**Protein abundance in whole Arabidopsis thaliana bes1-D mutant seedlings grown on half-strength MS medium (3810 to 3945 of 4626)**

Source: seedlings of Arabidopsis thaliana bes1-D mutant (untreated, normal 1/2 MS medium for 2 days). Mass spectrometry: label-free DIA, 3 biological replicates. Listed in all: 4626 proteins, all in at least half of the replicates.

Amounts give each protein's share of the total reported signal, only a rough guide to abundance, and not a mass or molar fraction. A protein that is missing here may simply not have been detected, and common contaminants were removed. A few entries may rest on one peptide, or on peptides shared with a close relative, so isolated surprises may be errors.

{"gene": "At1g16870", "protein name": "Small ribosomal subunit protein mS29", "share (ppm)": 4.2, "detected in": "2/3"}
{"gene": "PMRT15", "protein name": "Protein arginine N-methyltransferase 1.5", "share (ppm)": 4.2, "detected in": "3/3"}
{"gene": "At4g33640", "protein name": "Costars family protein At4g33640", "share (ppm)": 4.2, "detected in": "2/3"}
{"gene": "UBP13", "protein name": "Ubiquitin C-terminal hydrolase 13", "share (ppm)": 4.2, "detected in": "3/3"}
{"gene": "CRWN4", "protein name": "Protein CROWDED NUCLEI 4", "share (ppm)": 4.2, "detected in": "3/3"}
{"gene": "At4g13350", "protein name": "Uncharacterized protein AT4g13350", "share (ppm)": 4.2, "detected in": "3/3"}
{"gene": "At5g48380", "protein name": "Probably inactive leucine-rich repeat receptor-like protein kinase At5g48380", "share (ppm)": 4.2, "detected in": "3/3"}
{"gene": "XTH32", "protein name": "Probable xyloglucan endotransglucosylase/hydrolase protein 32", "share (ppm)": 4.2, "detected in": "3/3"}
{"gene": "5FCL", "protein name": "5-formyltetrahydrofolate cyclo-ligase, mitochondrial", "share (ppm)": 4.2, "detected in": "3/3"}
{"gene": "NFD5", "protein name": "Small ribosomal subunit protein mS77 (rPPR2)", "share (ppm)": 4.2, "detected in": "3/3"}
{"gene": "NFYC9", "protein name": "Nuclear transcription factor Y subunit C-9", "share (ppm)": 4.2, "detected in": "3/3"}
{"gene": "At5g11900", "protein name": "Translation machinery-associated protein 22", "share (ppm)": 4.2, "detected in": "3/3"}
{"gene": "RGGB", "protein name": "RGG repeats nuclear RNA binding protein B", "share (ppm)": 4.2, "detected in": "3/3"}
{"gene": "TRM9", "protein name": "tRNA (carboxymethyluridine(34)-5-O)-methyltransferase", "share (ppm)": 4.2, "detected in": "3/3"}
{"gene": "DEX1", "protein name": "Protein DEFECTIVE IN EXINE FORMATION 1", "share (ppm)": 4.2, "detected in": "3/3"}
{"gene": "SRK2A", "protein name": "Serine/threonine-protein kinase SRK2A", "share (ppm)": 4.2, "detected in": "2/3"}
{"gene": "OEP162", "protein name": "Outer envelope pore protein 16-2, chloroplastic", "share (ppm)": 4.1, "detected in": "2/3"}
{"gene": "GH3.15", "protein name": "Indole-3-acetic acid-amido synthetase GH3.15", "share (ppm)": 4.1, "detected in": "3/3"}
{"gene": "MTACP1", "protein name": "Acyl carrier protein 1, mitochondrial", "share (ppm)": 4.1, "detected in": "2/3"}
{"gene": "ITPK1", "protein name": "Inositol-tetrakisphosphate 1-kinase 1", "share (ppm)": 4.1, "detected in": "3/3"}
{"gene": "B3GALT12", "protein name": "Probable beta-1,3-galactosyltransferase 12", "share (ppm)": 4.1, "detected in": "3/3"}
{"gene": "MCM5", "protein name": "DNA replication licensing factor MCM5", "share (ppm)": 4.1, "detected in": "3/3"}
{"gene": "IOS1", "protein name": "LRR receptor-like serine/threonine-protein kinase IOS1", "share (ppm)": 4.1, "detected in": "3/3"}
{"gene": "AT1G60850.1", "protein name": "", "share (ppm)": 4.1, "detected in": "3/3"}
{"gene": "TOL6", "protein name": "TOM1-like protein 6", "share (ppm)": 4.1, "detected in": "3/3"}
{"gene": "VPS26B", "protein name": "Vacuolar protein sorting-associated protein 26B", "share (ppm)": 4.1, "detected in": "2/3"}
{"gene": "COX6A", "protein name": "Cytochrome c oxidase subunit 6a, mitochondrial", "share (ppm)": 4.1, "detected in": "2/3"}
{"gene": "At4g10050", "protein name": "Protein phosphatase methylesterase 1", "share (ppm)": 4.1, "detected in": "2/3"}
{"gene": "LRX4", "protein name": "Leucine-rich repeat extensin-like protein 4", "share (ppm)": 4.1, "detected in": "3/3"}
{"gene": "CRWN3", "protein name": "Protein CROWDED NUCLEI 3", "share (ppm)": 4.1, "detected in": "3/3"}
{"gene": "At1g09490", "protein name": "NAD-dependent epimerase/dehydratase domain-containing protein", "share (ppm)": 4.1, "detected in": "3/3"}
{"gene": "At4g23730", "protein name": "glucose-6-phosphate 1-epimerase", "share (ppm)": 4.1, "detected in": "3/3"}
{"gene": "ARID6", "protein name": "AT-rich interactive domain-containing protein 6", "share (ppm)": 4.1, "detected in": "2/3"}
{"gene": "RTNLB5", "protein name": "Reticulon-like protein B5", "share (ppm)": 4.1, "detected in": "3/3"}
{"gene": "At3g02650", "protein name": "Small ribosomal subunit protein mS80 (rPPR6)", "share (ppm)": 4.1, "detected in": "3/3"}
{"gene": "DHS", "protein name": "Deoxyhypusine synthase", "share (ppm)": 4.1, "detected in": "3/3"}
{"gene": "At3g19010", "protein name": "Fe2OG dioxygenase domain-containing protein", "share (ppm)": 4.1, "detected in": "3/3"}
{"gene": "At3g03320", "protein name": "ASCH domain-containing protein", "share (ppm)": 4.1, "detected in": "3/3"}
{"gene": "At1g21350", "protein name": "At1g21350", "share (ppm)": 4.1, "detected in": "2/3"}
{"gene": "At2g38610", "protein name": "KH domain-containing protein At2g38610", "share (ppm)": 4.1, "detected in": "3/3"}
{"gene": "At2g18360", "protein name": "Alpha/beta-Hydrolases superfamily protein", "share (ppm)": 4.1, "detected in": "2/3"}
{"gene": "LSM2", "protein name": "Sm-like protein LSM2", "share (ppm)": 4.1, "detected in": "3/3"}
{"gene": "At5g28237", "protein name": "Tryptophan synthase", "share (ppm)": 4.1, "detected in": "3/3"}
{"gene": "At4g06744", "protein name": "Uncharacterized protein At4g06744", "share (ppm)": 4.1, "detected in": "3/3"}
{"gene": "At3g44380", "protein name": "Water stress and hypersensitive response domain-containing protein", "share (ppm)": 4.1, "detected in": "2/3"}
{"gene": "CBSX6", "protein name": "CBS domain-containing protein CBSX6", "share (ppm)": 4.1, "detected in": "3/3"}
{"gene": "TON1B", "protein name": "Protein TONNEAU 1b", "share (ppm)": 4.1, "detected in": "3/3"}
{"gene": "GLY1", "protein name": "Glycerol-3-phosphate dehydrogenase [NAD(+)] 2, chloroplastic", "share (ppm)": 4, "detected in": "2/3"}
{"gene": "VPS33", "protein name": "Vacuolar protein-sorting-associated protein 33 homolog", "share (ppm)": 4, "detected in": "2/3"}
{"gene": "CYP71B37", "protein name": "Cytochrome P450 71B37", "share (ppm)": 4, "detected in": "2/3"}
{"gene": "At1g01540", "protein name": "Probable serine/threonine-protein kinase At1g01540", "share (ppm)": 4, "detected in": "2/3"}
{"gene": "NFYC1", "protein name": "Nuclear transcription factor Y subunit C-1", "share (ppm)": 4, "detected in": "2/3"}
{"gene": "MNS2", "protein name": "Mannosyl-oligosaccharide 1,2-alpha-mannosidase MNS2", "share (ppm)": 4, "detected in": "2/3"}
{"gene": "SLP1", "protein name": "Shewanella-like protein phosphatase 1", "share (ppm)": 4, "detected in": "3/3"}
{"gene": "At4g08520", "protein name": "Coatomer subunit zeta-3", "share (ppm)": 4, "detected in": "2/3"}
{"gene": "PYRR", "protein name": "Riboflavin biosynthesis protein PYRR, chloroplastic", "share (ppm)": 4, "detected in": "2/3"}
{"gene": "TMK1", "protein name": "Receptor protein kinase TMK1", "share (ppm)": 4, "detected in": "2/3"}
{"gene": "At1g51730", "protein name": "Ubiquitin-conjugating enzyme family protein", "share (ppm)": 4, "detected in": "2/3"}
{"gene": "SDR4", "protein name": "Short-chain dehydrogenase reductase 4", "share (ppm)": 4, "detected in": "3/3"}
{"gene": "CSY3", "protein name": "Citrate synthase 3, peroxisomal", "share (ppm)": 4, "detected in": "3/3"}
{"gene": "AT1G51850.1", "protein name": "", "share (ppm)": 4, "detected in": "3/3"}
{"gene": "RER1B", "protein name": "Protein RER1B", "share (ppm)": 4, "detected in": "2/3"}
{"gene": "At5g48020", "protein name": "2-oxoglutarate (2OG) and Fe(II)-dependent oxygenase superfamily protein", "share (ppm)": 4, "detected in": "2/3"}
{"gene": "NAGS1", "protein name": "Probable amino-acid acetyltransferase NAGS1, chloroplastic", "share (ppm)": 4, "detected in": "3/3"}
{"gene": "At3g16200", "protein name": "DNA-directed RNA polymerase subunit beta", "share (ppm)": 4, "detected in": "2/3"}
{"gene": "SCPL25", "protein name": "Serine carboxypeptidase-like 25", "share (ppm)": 4, "detected in": "3/3"}
{"gene": "GSTU1", "protein name": "Glutathione S-transferase U1", "share (ppm)": 4, "detected in": "2/3"}
{"gene": "GRXS17", "protein name": "Monothiol glutaredoxin-S17", "share (ppm)": 4, "detected in": "3/3"}
{"gene": "UBP1C", "protein name": "Oligouridylate-binding protein 1C", "share (ppm)": 3.9, "detected in": "3/3"}
{"gene": "At1g22430", "protein name": "Alcohol dehydrogenase-like 1", "share (ppm)": 3.9, "detected in": "3/3"}
{"gene": "ABCC14", "protein name": "ABC transporter C family member 14", "share (ppm)": 3.9, "detected in": "3/3"}
{"gene": "AT3G59870.1", "protein name": "", "share (ppm)": 3.9, "detected in": "2/3"}
{"gene": "AT3G59820.1", "protein name": "", "share (ppm)": 3.9, "detected in": "3/3"}
{"gene": "GPX8", "protein name": "Probable glutathione peroxidase 8", "share (ppm)": 3.9, "detected in": "2/3"}
{"gene": "At2g31240", "protein name": "Putative kinesin light chain", "share (ppm)": 3.9, "detected in": "3/3"}
{"gene": "SBT1.3", "protein name": "Subtilisin-like protease SBT1.3", "share (ppm)": 3.9, "detected in": "3/3"}
{"gene": "STY8", "protein name": "Serine/threonine-protein kinase STY8", "share (ppm)": 3.9, "detected in": "2/3"}
{"gene": "MES8", "protein name": "Methylesterase 8", "share (ppm)": 3.9, "detected in": "2/3"}
{"gene": "At3g45190", "protein name": "SIT4 phosphatase-associated family protein", "share (ppm)": 3.9, "detected in": "3/3"}
{"gene": "At4g17370", "protein name": "Oxidoreductase family protein", "share (ppm)": 3.9, "detected in": "3/3"}
{"gene": "AIH", "protein name": "Agmatine deiminase", "share (ppm)": 3.9, "detected in": "3/3"}
{"gene": "RAD23D", "protein name": "Ubiquitin receptor RAD23d", "share (ppm)": 3.9, "detected in": "3/3"}
{"gene": "GN", "protein name": "ARF guanine-nucleotide exchange factor GNOM", "share (ppm)": 3.9, "detected in": "2/3"}
{"gene": "LYM3", "protein name": "LysM domain-containing GPI-anchored protein 3", "share (ppm)": 3.9, "detected in": "3/3"}
{"gene": "CXXS1", "protein name": "Thioredoxin-like protein CXXS1", "share (ppm)": 3.9, "detected in": "3/3"}
{"gene": "RZ1A", "protein name": "Glycine-rich RNA-binding protein RZ1A", "share (ppm)": 3.9, "detected in": "3/3"}
{"gene": "CRK4", "protein name": "Cysteine-rich receptor-like protein kinase 4", "share (ppm)": 3.9, "detected in": "3/3"}
{"gene": "KCS9", "protein name": "3-ketoacyl-CoA synthase 9", "share (ppm)": 3.8, "detected in": "2/3"}
{"gene": "CHY1", "protein name": "3-hydroxyisobutyryl-CoA hydrolase 1", "share (ppm)": 3.8, "detected in": "2/3"}
{"gene": "LCB1", "protein name": "Long chain base biosynthesis protein 1", "share (ppm)": 3.8, "detected in": "3/3"}
{"gene": "AT4G14000.1", "protein name": "", "share (ppm)": 3.8, "detected in": "3/3"}
{"gene": "COBL7", "protein name": "COBRA-like protein 7", "share (ppm)": 3.8, "detected in": "3/3"}
{"gene": "PME1", "protein name": "Pectinesterase 1", "share (ppm)": 3.8, "detected in": "2/3"}
{"gene": "LIP1P", "protein name": "Lipoyl synthase, chloroplastic", "share (ppm)": 3.8, "detected in": "3/3"}
{"gene": "PDF1", "protein name": "Protodermal factor 1", "share (ppm)": 3.8, "detected in": "3/3"}
{"gene": "At3g21140", "protein name": "Pyridoxamine 5'-phosphate oxidase family protein", "share (ppm)": 3.8, "detected in": "3/3"}
{"gene": "SBT2.6", "protein name": "Subtilisin-like protease SBT2.6", "share (ppm)": 3.8, "detected in": "3/3"}
{"gene": "At4g23895", "protein name": "AT4G23895 protein", "share (ppm)": 3.8, "detected in": "2/3"}
{"gene": "PIR", "protein name": "Protein PIR", "share (ppm)": 3.8, "detected in": "2/3"}
{"gene": "PGM48", "protein name": "Plastoglobule-localized metallopeptidase 48, chloroplastic", "share (ppm)": 3.8, "detected in": "2/3"}
{"gene": "SDR3a", "protein name": "Short-chain dehydrogenase reductase 3a", "share (ppm)": 3.8, "detected in": "2/3"}
{"gene": "PDS5A", "protein name": "Sister chromatid cohesion protein PDS5 homolog A", "share (ppm)": 3.8, "detected in": "2/3"}
{"gene": "MAEA", "protein name": "Protein MAEA homolog", "share (ppm)": 3.8, "detected in": "3/3"}
{"gene": "RLP54", "protein name": "Receptor-like protein 54", "share (ppm)": 3.8, "detected in": "2/3"}
{"gene": "ISA1", "protein name": "Isoamylase 1, chloroplastic", "share (ppm)": 3.8, "detected in": "3/3"}
{"gene": "At1g72340", "protein name": "Translation initiation factor eIF2B subunit alpha", "share (ppm)": 3.8, "detected in": "3/3"}
{"gene": "SUC2", "protein name": "Sucrose transport protein SUC2", "share (ppm)": 3.8, "detected in": "3/3"}
{"gene": "OSCA1.8", "protein name": "Hyperosmolality-gated Ca2+ permeable channel 1.8", "share (ppm)": 3.8, "detected in": "2/3"}
{"gene": "PGR3", "protein name": "Pentatricopeptide repeat-containing protein At4g31850, chloroplastic", "share (ppm)": 3.8, "detected in": "2/3"}
{"gene": "MEE4", "protein name": "NADH dehydrogenase [ubiquinone] 1 alpha subcomplex subunit 13-A", "share (ppm)": 3.8, "detected in": "2/3"}
{"gene": "AAE5", "protein name": "Probable acyl-activating enzyme 5, peroxisomal", "share (ppm)": 3.8, "detected in": "3/3"}
{"gene": "At1g06550", "protein name": "3-hydroxyisobutyryl-CoA hydrolase-like protein 5", "share (ppm)": 3.8, "detected in": "3/3"}
{"gene": "ABCF5", "protein name": "ABC transporter F family member 5", "share (ppm)": 3.8, "detected in": "3/3"}
{"gene": "BZIP30", "protein name": "bZIP transcription factor 30", "share (ppm)": 3.7, "detected in": "3/3"}
{"gene": "UPM1", "protein name": "S-adenosyl-L-methionine-dependent uroporphyrinogen III methyltransferase, chloroplastic", "share (ppm)": 3.7, "detected in": "2/3"}
{"gene": "MFDX1", "protein name": "Adrenodoxin-like protein 1, mitochondrial", "share (ppm)": 3.7, "detected in": "3/3"}
{"gene": "At3g05520", "protein name": "F-actin-capping protein subunit alpha", "share (ppm)": 3.7, "detected in": "3/3"}
{"gene": "NOP2C", "protein name": "rRNA (cytosine-C(5))-methyltransferase NOP2C", "share (ppm)": 3.7, "detected in": "3/3"}
{"gene": "DPL1", "protein name": "Sphingosine-1-phosphate lyase", "share (ppm)": 3.7, "detected in": "3/3"}
{"gene": "CAR10", "protein name": "Protein C2-DOMAIN ABA-RELATED 10", "share (ppm)": 3.7, "detected in": "3/3"}
{"gene": "GSTU25", "protein name": "Glutathione S-transferase U25", "share (ppm)": 3.7, "detected in": "3/3"}
{"gene": "At1g21660", "protein name": "AT1G21660 protein", "share (ppm)": 3.7, "detected in": "2/3"}
{"gene": "3BETAHSD/D1", "protein name": "3beta-hydroxysteroid-dehydrogenase/decarboxylase isoform 1", "share (ppm)": 3.7, "detected in": "3/3"}
{"gene": "UGT90A1", "protein name": "UDP-glycosyltransferase 90A1", "share (ppm)": 3.7, "detected in": "2/3"}
{"gene": "At3g56460", "protein name": "Enoyl reductase (ER) domain-containing protein", "share (ppm)": 3.7, "detected in": "3/3"}
{"gene": "AT3G07750.1", "protein name": "", "share (ppm)": 3.7, "detected in": "3/3"}
{"gene": "ACD11", "protein name": "Accelerated cell death 11", "share (ppm)": 3.7, "detected in": "2/3"}
{"gene": "EIF4G", "protein name": "Eukaryotic translation initiation factor 4G", "share (ppm)": 3.7, "detected in": "3/3"}
{"gene": "RPA3A", "protein name": "Replication protein A 14 kDa subunit A", "share (ppm)": 3.7, "detected in": "3/3"}
{"gene": "ZHD9", "protein name": "Zinc-finger homeodomain protein 9", "share (ppm)": 3.7, "detected in": "3/3"}
{"gene": "MAD1", "protein name": "Mitotic spindle checkpoint protein MAD1", "share (ppm)": 3.7, "detected in": "3/3"}
{"gene": "At5g05960", "protein name": "AT5G05960 protein", "share (ppm)": 3.7, "detected in": "2/3"}
{"gene": "ECT1", "protein name": "YTH domain-containing protein ECT1", "share (ppm)": 3.7, "detected in": "3/3"}
{"gene": "At3g21215", "protein name": "RRM domain-containing protein", "share (ppm)": 3.7, "detected in": "3/3"}
{"gene": "OS9", "protein name": "Protein OS-9 homolog", "share (ppm)": 3.6, "detected in": "2/3"}
{"gene": "At4g16770", "protein name": "AT4G16770 protein", "share (ppm)": 3.6, "detected in": "3/3"}